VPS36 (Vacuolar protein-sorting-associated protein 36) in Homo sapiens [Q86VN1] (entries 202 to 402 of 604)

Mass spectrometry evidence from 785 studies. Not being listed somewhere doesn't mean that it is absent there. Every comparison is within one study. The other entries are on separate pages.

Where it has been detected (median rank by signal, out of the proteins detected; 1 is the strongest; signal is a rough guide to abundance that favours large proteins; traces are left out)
* MRC-5 cells (Homo sapiens with Simian adenovirus Y25 with Severe acute respiratory syndrome coronavirus 2) — #2500 of 5900 (1 study)
* kidney organoids — #2100 of 4200 (1 study)
* articular chondrocytes — #2800 of 7200 (1 study)
* limbal epithelial stem cells — #2100 of 4100 (1 study)
* glioma stem cells — #3100 of 8500 (2 studies, 2400 to 3700)
* T-ALL cells — #2900 of 7500 (1 study)
* epidermis of skin equivalent — #2000 of 3700 (1 study)
* middle temporal gyrus — #1900 of 3200 (1 study)
* stem cell-derived islets — #2300 of 4700 (1 study)
* MCF-7 cells — #2700 of 6700 (16 studies, middle half 2400 to 3400)
* trophoblast stem cells — #2400 of 5200 (2 studies)
* neurons — #2500 of 5800 (1 study)
* prostate cancer organoids — #2800 of 7100 (1 study)
* iPSC-derived midbrain progenitor cells — #2700 of 6700 (1 study)
* K029A cells — #2700 of 6600 (1 study)
* lung — #2400 of 5300 (6 studies, 1700 to 3000)
* HEK293 cells — #2800 of 7100 (29 studies, middle half 2500 to 3400)
* ovarian carcinoma — #2200 of 4400 (1 study)
* right ventricle myocardium — #1700 of 2600 (1 study)
* CD34+ hematopoietic stem/progenitor cells — #2800 of 7000 (1 study)
* embryoid bodies — #2900 of 7200 (1 study)
* Kasumi-1 cells — #2300 of 4500 (3 studies, 750 to 2400)
* cultured cancer cells — #3100 of 8300 (1 study)
* HEK293T cells — #2700 of 6400 (25 studies, middle half 2400 to 2900)
* CD4+ T cells — #2500 of 5300 (2 studies, 1700 to 3200)
* PLB-985 cells — #2600 of 5900 (1 study)
* HPB-ALL cells — #1900 of 3200 (1 study)
* SKM-1 cells — #2600 of 6000 (1 study)
* EOL-1 cells — #2600 of 5900 (1 study)
* LM2 cells — #2900 of 7400 (1 study)
* left ventricle myocardium — #1800 of 2700 (1 study)
* double-positive cells — #2600 of 5800 (1 study)
* ovarian clear cell carcinoma cells — #2700 of 6100 (1 study)
* heart — #2300 of 4300 (2 studies, 2100 to 2400)
* OCI-AML2 cells — #2500 of 5200 (2 studies, 2200 to 2800)
* skin — #2400 of 5000 (4 studies, 1800 to 2700)
* MelJuSo cells — #2800 of 6700 (1 study)
* Huh7 cells (Homo sapiens with Severe acute respiratory syndrome coronavirus 2) — #3000 of 7600 (1 study)
* MRC-5 cells — #2700 of 5900 (1 study)
* DKFZ-BT40 cells — #2600 of 5600 (1 study)
* liver sinusoidal endothelial cells — #2900 of 6800 (1 study)
* PL-21 cells — #2600 of 5700 (1 study)
* kidney cortex — #2400 of 4600 (2 studies, 2000 to 2800)
* AMO-1 cells — #2500 of 5300 (1 study)
* colorectal tumor — #2700 of 6100 (3 studies, 2300 to 3500)
* hepatocytes — #2300 of 4500 (5 studies, 2200 to 2900)
* neutrophils — #1900 of 3100 (4 studies, 1500 to 2000)
* cancer cell lines — #2900 of 6900 (2 studies, 2100 to 3700)
* MOLM-13 cells — #2700 of 5800 (3 studies, 2500 to 3100)
* A673 cells — #2800 of 6300 (1 study)
* DLD-1 cells — #3300 of 8900 (3 studies, 1900 to 3800)
* bone marrow mesenchymal stromal cells — #2700 of 5800 (1 study)
* HaCaT cells — #3000 of 7100 (4 studies, 2600 to 3300)
* chronic lymphocytic leukemia cells — #2200 of 4000 (2 studies, 1600 to 2900)
* lung microvascular endothelial cells — #2400 of 4600 (1 study)
* HaCaT cells (Homo sapiens with Human alphaherpesvirus 1) — #2700 of 5800 (1 study)
* white matter — #2900 of 6900 (1 study)
* SK-N-BE(2) cells — #2900 of 6800 (2 studies, 2400 to 3400)
* umbilical vein endothelial cells — #2700 of 5900 (3 studies, 2600 to 3300)
* LX-2 cells — #3000 of 7300 (2 studies, 2400 to 3700)
* Huh7 cells — #3100 of 7600 (7 studies, 2100 to 3900)
* T47D cells — #2600 of 5300 (4 studies, 1800 to 3400)
* Merkel cell carcinoma xenograft tumor (Homo sapiens with Mus musculus) — #3700 of 11000 (1 study)
* A549-hACE2 cells (Homo sapiens with Severe acute respiratory syndrome coronavirus 2) — #2900 of 6700 (1 study)
* iPSC-derived astrocytes (Homo sapiens with JC polyomavirus) — #3100 of 7600 (1 study)
* MM.1S cells — #2800 of 6400 (6 studies, 1500 to 3100)
* OMM2.5 cells — #2100 of 3400 (1 study)
* meninges — #2000 of 3100 (1 study)
* liver — #2500 of 4900 (13 studies, middle half 1800 to 3000)
* OVCAR-8 cells — #2800 of 6300 (2 studies, 2200 to 3500)
* HMy2.C1R cells — #3100 of 7700 (1 study)
* AsPC-1 cells — #2600 of 5300 (2 studies, 2400 to 2800)
* placental villi — #2000 of 3200 (1 study)
* coronary artery endothelial cells — #2500 of 4800 (2 studies, 2400 to 2600)
* thyroid gland — #2300 of 4100 (2 studies, 2200 to 2400)
* cardiac organoids — #2600 of 5200 (2 studies)
* LM3 cells — #2600 of 5300 (1 study)
* A2780 cells — #3100 of 7300 (3 studies, 2100 to 3400)
* bronchoalveolar lavage fluid — #2400 of 4600 (1 study)
* ovarian tumor — #3100 of 7300 (3 studies, 2500 to 3900)
* SUP-T1 cells — #2000 of 3100 (1 study)
* osteosarcoma cells — #3000 of 7100 (1 study)
* KM12C cells — #3000 of 6800 (1 study)
* LS1034 cells — #3200 of 7900 (1 study)
* QBI-293 cells — #3000 of 7000 (1 study)
* synovial fibroblasts — #2800 of 6000 (1 study)
* platelets — #2200 of 3500 (4 studies, 1700 to 2200)
* pelvis — #2700 of 5400 (1 study)
* WaGa cells (Homo sapiens with Merkel cell polyomavirus) — #2300 of 4200 (1 study)
* HEK293 Flp-In cells — #3300 of 8400 (1 study)
* mesenchymal stem cells — #2900 of 6300 (3 studies, 2000 to 3400)
* SaOS-2 cells — #2700 of 5400 (2 studies, 1600 to 3700)
* jejunal enteroids — #3000 of 6700 (1 study)
* HPAC cells — #2900 of 6100 (1 study)
* OE19 cells — #2100 of 3200 (1 study)
* monocyte-derived mature dendritic cells (Homo sapiens with Human alphaherpesvirus 1) — #2300 of 3900 (1 study)
* mature monocyte-derived dendritic cells — #2300 of 3800 (1 study)
* olfactory neuroepithelial cells — #2000 of 2900 (1 study)
* Mono-Mac-6 cells — #2800 of 6000 (1 study)
* MOLT-4 cells — #2700 of 5600 (2 studies, 2600 to 2900)
* colon — #2400 of 4400 (5 studies, 700 to 2900)
* CA1 region of hippocampus — #2700 of 5300 (1 study)
* NB4 cells — #2600 of 4900 (2 studies, 2400 to 2800)
* Caco-2 cells (Homo sapiens with Severe acute respiratory syndrome coronavirus 2) — #2600 of 5100 (4 studies, 2000 to 3200)
* tumor — #2900 of 6200 (1 study)
* myocardium — #2000 of 2800 (1 study)
* SW480 cells — #3100 of 6900 (7 studies, 2000 to 3800)
* differentiated neural progenitor cells — #2800 of 5900 (1 study)
* anterior lens capsule — #2700 of 5500 (1 study)
* aortic endothelial cells — #3400 of 8600 (1 study)
* PNT1A cells — #2700 of 5300 (1 study)
* A549 cells (Homo sapiens with Influenza A virus) — #3400 of 8600 (3 studies, 2500 to 3800)
* vertebra — #2800 of 5700 (1 study)
* OCI-AML5 cells — #2800 of 5900 (1 study)
* RC-K8 cells — #3300 of 7800 (1 study)
* PEER cells — #2200 of 3400 (1 study)
* RS4;11 cells — #2800 of 5800 (1 study)
* MDA-MB-231 cells — #2900 of 5900 (19 studies, middle half 2400 to 3300)
* K562 cells — #3100 of 6900 (17 studies, middle half 2800 to 3800)
* pancreatic cancer cells — #3100 of 7000 (2 studies, 1800 to 4400)
* fibroblasts — #3100 of 7000 (4 studies, 2400 to 5100)
* A549 cells — #3200 of 7200 (19 studies, middle half 2700 to 3600)
* substantia nigra — #2700 of 5200 (1 study)
* UPMD2 cells — #2100 of 3200 (1 study)
* A549 cells (Homo sapiens with Simian adenovirus Y25 with Severe acute respiratory syndrome coronavirus 2) — #3000 of 6400 (1 study)
* A549-hACE2 cells — #3100 of 6700 (1 study)
* AML cells — #2900 of 5800 (4 studies, 1600 to 3000)
* HT-1080 cells — #3400 of 8200 (3 studies, 3200 to 4600)
* keratinocytes — #2400 of 4000 (3 studies, 1700 to 2600)
* monocyte-derived mature dendritic cells — #2300 of 3900 (1 study)
* cerebral organoids — #3200 of 7200 (4 studies, 2600 to 3900)
* breast — #3100 of 6600 (2 studies, 2800 to 3300)
* skull — #2400 of 4200 (2 studies, 2200 to 2700)
* COR-L24 cells — #3500 of 8500 (1 study)
* SW1990 cells — #3200 of 7000 (1 study)
* KURAMOCHI cells — #2700 of 5100 (1 study)
* KARPAS-45 cells — #2200 of 3400 (1 study)
* monocyte-derived mature dendritic cells (Homo sapiens with Human alphaherpesvirus 2) — #2400 of 3900 (1 study)
* VCaP cells — #3000 of 6300 (2 studies, 2300 to 3700)
* KM12L4a cells — #2800 of 5600 (1 study)
* ME-1 cells — #2900 of 5800 (1 study)
* meibomian gland carcinoma cells — #2300 of 3800 (1 study)
* NCI-H2030 cells — #2800 of 5600 (2 studies, 2400 to 3300)
* ALL-SIL cells — #2200 of 3300 (1 study)
* brain endothelial cells — #3500 of 8500 (1 study)
* cancer-associated fibroblasts — #3100 of 6700 (2 studies, 2800 to 3500)
* ARPE-19 cells — #3100 of 6600 (2 studies, 2900 to 3300)
* iPSC-derived retinal pigment epithelium — #3300 of 7600 (1 study)
* HLE-B3 cells — #2600 of 4600 (1 study)
* MOLT-16 cells — #2200 of 3400 (1 study)
* glioblastoma cells — #3300 of 7200 (3 studies, 2700 to 3900)
* HCT116 cells — #3100 of 6700 (19 studies, middle half 2500 to 3500)
* BT-20 cells — #3000 of 6000 (2 studies, 2300 to 3700)
* UM-UC-3 cells — #2800 of 5200 (1 study)
* CD4+ CAR-T cells — #2800 of 5100 (1 study)
* MUTZ-3 cells — #2500 of 4200 (1 study)
* Calu-3 cells — #3300 of 7400 (2 studies, 2800 to 3800)
* neural progenitor cells — #3300 of 7300 (3 studies, 2600 to 3300)
* Ishikawa cells — #3200 of 6800 (1 study)
* temporal cortex — #2800 of 5300 (1 study)
* Panc-1 cells — #3100 of 6600 (5 studies, 2800 to 4600)
* PSN1 cells — #3700 of 8900 (1 study)
* RKO cells — #3300 of 7100 (4 studies, 2500 to 3900)
* enteroids — #3100 of 6300 (1 study)
* A375 cells — #3000 of 6100 (11 studies, middle half 2700 to 3100)
* dermal microvascular endothelial cells — #3200 of 6700 (2 studies, 2100 to 4200)
* P12-ICHIKAWA cells — #2300 of 3300 (1 study)
* mature monocyte-derived dendritic cells (Homo sapiens with human herpesvirus 2) — #2400 of 3800 (1 study)
* Ewing sarcoma cells — #3400 of 7300 (1 study)
* kidney endothelial cells — #3600 of 8500 (1 study)
* GSC456 glioblastoma stem cells — #3300 of 7000 (1 study)
* iPSC-derived endothelial cells — #3200 of 6700 (1 study)
* H460 cells — #3200 of 6500 (1 study)
* perirhinal cortex — #2800 of 4900 (1 study)
* right atrial appendage — #2500 of 3900 (1 study)
* HepG2 cells — #3500 of 7700 (13 studies, middle half 3100 to 3700)
* T2 cells — #2700 of 4700 (1 study)
* lung tumor — #3200 of 6600 (3 studies, 2300 to 3700)
* valve interstitial cells — #3500 of 7600 (1 study)
* bronchial epithelial cells (Homo sapiens with Severe acute respiratory syndrome-related coronavirus) — #2900 of 5400 (1 study)
* KG-1a cells — #3100 of 6000 (1 study)
* MDA-MB-468 cells — #3700 of 8800 (2 studies, 3700 to 3800)
* CD34+ bone marrow cells — #2600 of 4100 (1 study)
* MEG-01 cells — #3400 of 7300 (2 studies, 3200 to 3700)
* naive pluripotent stem cells — #2600 of 4300 (1 study)
* blood outgrowth endothelial cells — #3700 of 8300 (1 study)
* NCI-H929 cells — #3700 of 8500 (1 study)
* craniopharyngioma — #2900 of 5300 (1 study)
* pelvis bone marrow — #3000 of 5500 (1 study)
* memory T cells — #3000 of 5500 (1 study)
* cardiac endothelial cells — #3700 of 8400 (1 study)
* GAMG cells — #3400 of 7000 (2 studies, 3300 to 3500)
* peripheral blood AML blasts — #3000 of 5500 (1 study)
* NCI-H660 cells — #4000 of 9500 (1 study)
* brain microvascular endothelial cells — #2800 of 4900 (5 studies, 910 to 3600)
* HUVEC — #3500 of 7500 (4 studies, 3400 to 4000)
* Ramos cells — #3300 of 6700 (2 studies, 3200 to 3500)
* dermal fibroblasts — #3100 of 5800 (5 studies, 2000 to 4000)
* liver endothelial cells — #3800 of 8400 (1 study)
* NCI-H292 cells — #3200 of 6000 (1 study)
* retinal pigment epithelium — #3500 of 7100 (1 study)